Homo sapiens SGCA (Alpha-sarcoglycan)

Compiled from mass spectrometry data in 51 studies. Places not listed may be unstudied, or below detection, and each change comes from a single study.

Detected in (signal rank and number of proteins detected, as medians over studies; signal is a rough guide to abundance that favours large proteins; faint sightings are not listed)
• interventricular septum: rank 330 of 5400 (1 study)
• muscle-tendon tissue: rank 410 of 3000 (1 study)
• myocardium: rank 470 of 2800 (1 study)
• left ventricle myocardium: rank 500 of 2700 (2 studies, 270 to 720)
• heart: rank 590 of 3500 (4 studies, 340 to 1000)
• right atrial appendage: rank 720 of 3900 (1 study)
• skeletal muscle fibers: rank 540 of 2200 (7 studies, 220 to 1200)
• left ventricle: rank 820 of 5000 (5 studies, 500 to 1300)
• type 2 skeletal muscle fibers: rank 580 of 1900 (1 study)
• right atrium: rank 980 of 5200 (2 studies, 950 to 1000)
• left atrial appendage: rank 660 of 2200 (1 study)
• left atrium: rank 1000 of 5300 (1 study)
• heart left ventricle: rank 960 of 4300 (4 studies, 640 to 1700)
• soleus muscle: rank 1000 of 4700 (2 studies, 620 to 1400)
• skeletal muscle: rank 680 of 2000 (16 studies, middle half 560 to 910)
• myotubes: rank 960 of 3700 (2 studies, 260 to 1700)
• type 1 skeletal muscle fibers: rank 700 of 1900 (1 study)
• urine: rank 840 of 2500 (2 studies, 430 to 1300)
• right ventricle myocardium: rank 890 of 2600 (1 study)
• LS174T cells: rank 3500 of 6000 (1 study)

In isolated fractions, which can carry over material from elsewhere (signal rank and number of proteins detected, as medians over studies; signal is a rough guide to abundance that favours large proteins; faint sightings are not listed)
• myoblasts, membranes: rank 870 of 3000 (1 study)

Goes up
• immortalized human KM155C25 skeletal muscle satellite cells; differentiation day 2 (48 h) vs proliferating myoblasts (day -1): 1.5× (n=3)
• immortalized human KM155C25 skeletal muscle satellite cells; differentiation day 3 (72 h) vs proliferating myoblasts (day -1): 1.8× (n=3)
• immortalized human KM155C25 skeletal muscle satellite cells; differentiation day 4 (96 h) vs proliferating myoblasts (day -1): 2.6× (n=3)

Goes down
• primary human myotubes differentiated in culture from skeletal muscle myoblasts in serum-free medium; IGF1 supplementation vs none, day 8 of differentiation: 1.7× (n=4)
• primary human myotubes differentiated in culture from skeletal muscle myoblasts in serum-free medium; IGF1 supplementation vs none, day 9 of differentiation: 1.5× (n=4)
• primary human myotubes differentiated in culture from skeletal muscle myoblasts in serum-free medium; IGF1 supplementation vs none, day 10 of differentiation: 1.7× (n=4)

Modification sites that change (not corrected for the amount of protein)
• S377 phosphorylation (Q16586): left ventricle myocardium of adult humans; advanced heart failure vs non-failing control: 3.7× higher (n=8)